FYV4 (Note:Similar to FYV4 Small ribosomal subunit protein mS41 (Yarrowia lipolytica (strain CLIB 122 / E 150))) in Yarrowia lipolytica

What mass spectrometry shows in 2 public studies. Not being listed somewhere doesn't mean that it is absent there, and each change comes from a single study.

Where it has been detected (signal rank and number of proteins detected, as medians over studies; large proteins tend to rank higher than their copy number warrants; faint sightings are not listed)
cultured cells: rank 1300 of 4300 (2 studies, 1200 to 1400)

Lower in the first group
Yarrowia lipolytica W29 cells in a time-course culture; 29 h vs 8 h: 1.6× (n=2)
Yarrowia lipolytica W29 cells in a time-course culture; 50 h vs 8 h: 2.5× (n=3)